YPR148C (Uncharacterized protein YPR148C) in Saccharomyces cerevisiae

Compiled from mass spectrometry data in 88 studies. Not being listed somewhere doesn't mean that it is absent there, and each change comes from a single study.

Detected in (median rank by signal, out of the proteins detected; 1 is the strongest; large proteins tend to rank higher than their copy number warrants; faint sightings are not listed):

- colonies — no. 650 of 2500 (1 study)
- cultured cells — no. 800 of 3000 (81 studies, middle half 630 to 960)
- meiotic cells — no. 780 of 2600 (1 study)

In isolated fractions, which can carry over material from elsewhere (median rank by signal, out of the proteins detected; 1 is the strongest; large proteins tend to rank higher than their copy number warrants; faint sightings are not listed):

- cultured cells, cytosol — no. 560 of 2600 (1 study)
- cultured cells, insoluble fraction — no. 970 of 3300 (1 study)

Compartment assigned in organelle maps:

- cytosol — yeast cells

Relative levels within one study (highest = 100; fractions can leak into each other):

- fractions of cultured cells: whole 100, crude membranes 42, carbonate-washed membranes 17, ER membranes, Rtn1 immunoisolation 15
- fractions of cultured cells: 100 kDa filter retentate 100, 50 kDa filter retentate 63, 30 kDa filter retentate 20
- fractions of cultured cells: cytosol 100, 12,000 g pellet 29, 1,000 g pellet 28, 3,000 g pellet 28, down to 78,000 g pellet 1

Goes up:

- tunicamycin (4 h) vs untreated — wild-type Saccharomyces cerevisiae cells grown in SCD medium — 1.9× (n=4)
- tunicamycin (4 h) vs untreated, in rpn4 deletion cells — wild-type Saccharomyces cerevisiae cells grown in SCD medium — 1.6× (n=4)
- nitrogen limitation (C/N 30) vs carbon limitation — Saccharomyces cerevisiae chemostat cultures at dilution rate 0.2 per hour — 1.6× (n=2)
- nitrogen limitation (C/N 50) vs carbon limitation — Saccharomyces cerevisiae chemostat cultures at dilution rate 0.2 per hour — 2.7× (n=2)
- nitrogen limitation (C/N 115) vs carbon limitation — Saccharomyces cerevisiae chemostat cultures at dilution rate 0.2 per hour — 3× (n=2)
- 42 °C for 60 min vs 25 °C, Hsf1-depleted Msn2/4-deleted cells — Saccharomyces cerevisiae cells — 2.1× (n=3)
- 37 °C for 60 min vs 25 °C, Hsf1-depleted Msn2/4-deleted cells — Saccharomyces cerevisiae cells — 1.6× (n=3)
- Hsf1 depletion with Msn2/Msn4 deletion vs wild type, at 37 °C for 60 min — Saccharomyces cerevisiae cells — 2× (n=3)

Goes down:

- Sam37 S194E,S199E,T201E phosphomimetic mutant vs wild type, both at 37 °C — mitochondria isolated from Saccharomyces cerevisiae YPH499 cells — 1.6× (n=4)

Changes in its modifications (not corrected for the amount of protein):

- S314 phosphorylation (Q06523): starvation vs exponential growth — Saccharomyces cerevisiae BY4741 cells — quantified only in Exponential (n=2)
- S335 phosphorylation (Q06523): starvation vs exponential growth — Saccharomyces cerevisiae BY4741 cells — 2× higher (n=2)
- S47 phosphorylation (Q06523): nitrogen starvation vs exponential growth, wild type — Saccharomyces cerevisiae wild-type cells grown in synthetic dextrose complete medium — 1.7× lower (n=6)